## Francisella tularensis Peptide-methionine (R)-S-oxide reductase (FTN_0404)

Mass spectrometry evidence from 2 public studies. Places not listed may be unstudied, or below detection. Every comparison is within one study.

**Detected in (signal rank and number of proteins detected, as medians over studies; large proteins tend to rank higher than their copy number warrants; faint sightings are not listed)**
- cultured cells	no. 860 of 1300 (1 study)

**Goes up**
- membrane-enriched fraction of Francisella tularensis subsp. novicida U112 cultures | lpxD1 null mutant vs wild type, both at 18 °C | 1.8× (n=3)
- membrane-enriched fraction of Francisella tularensis subsp. novicida U112 cultures | lpxD1 null mutant vs wild type, both at 21 °C | 2× (n=3)
- membrane-enriched fraction of Francisella tularensis subsp. novicida U112 cultures | lpxD1 null mutant vs wild type, both at 25 °C | 2.2× (n=3)